# EF-hand domain containing 1 (Efhc1) in Rattus norvegicus [D3ZD71]

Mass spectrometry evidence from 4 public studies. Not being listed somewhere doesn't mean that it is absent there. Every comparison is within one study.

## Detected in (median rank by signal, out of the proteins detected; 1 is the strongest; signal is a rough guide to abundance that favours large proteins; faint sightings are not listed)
  spermatids [rank 1300 of 4200 (1 study)]
  spermatocytes [rank 1600 of 4300 (1 study)]
  testis [rank 1700 of 4400 (2 studies, 1600 to 1700)]
  INS-1E cells [rank 6900 of 10000 (1 study)]

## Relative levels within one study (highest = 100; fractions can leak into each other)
  testis 100, kidney 23, lung 17

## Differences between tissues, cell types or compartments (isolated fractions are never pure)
  testis vs kidney — Rattus norvegicus — 4.4-fold higher (n=4)